**V-ATPase B (Vacuolar proton pump subunit B) in Oryza sativa**

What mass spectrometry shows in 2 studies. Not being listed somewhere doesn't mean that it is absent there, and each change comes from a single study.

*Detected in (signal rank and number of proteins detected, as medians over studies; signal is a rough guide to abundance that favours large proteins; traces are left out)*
  shoot — rank 63 of 4300 (1 study)
  shoot (Oryza sativa with Rhizoctonia solani) — rank 64 of 4300 (1 study)
  leaf (Oryza sativa with Schizotetranychus oryzae) — rank 210 of 510 (1 study)

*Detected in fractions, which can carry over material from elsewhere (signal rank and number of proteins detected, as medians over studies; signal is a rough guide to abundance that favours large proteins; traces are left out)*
  shoot, extracellular vesicles — rank 58 of 3900 (1 study)
  shoot, extracellular vesicles (Oryza sativa with Rhizoctonia solani) — rank 61 of 3300 (1 study)